**PEX14 (Peroxin-14), Gallus gallus [A0A1L1RS61]**

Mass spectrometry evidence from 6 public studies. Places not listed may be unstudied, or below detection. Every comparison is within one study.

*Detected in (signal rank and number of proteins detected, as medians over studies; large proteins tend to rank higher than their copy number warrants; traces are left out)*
• midbrain — rank 2000 of 5800 (1 study)
• DT40 cells — rank 2100 of 6100 (1 study)
• liver — rank 2100 of 5300 (1 study)
• brain — rank 2700 of 6300 (1 study)
• chondrogenic micromass culture — rank 3300 of 5900 (1 study)

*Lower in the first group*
• chondrogenic micromass cultures from chicken embryonic limb bud chondroprogenitor cells; day 15 vs day 1 of chondrogenic culture: quantified only in Day 1 (n=3)
• chondrogenic micromass cultures from chicken embryonic limb bud chondroprogenitor cells; day 6 vs day 1 of chondrogenic culture: quantified only in Day 1 (n=3)

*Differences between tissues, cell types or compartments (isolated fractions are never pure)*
• Gallus gallus embryo cells; migrasomes (trypsin) vs cell body: 1.7x higher (n=2)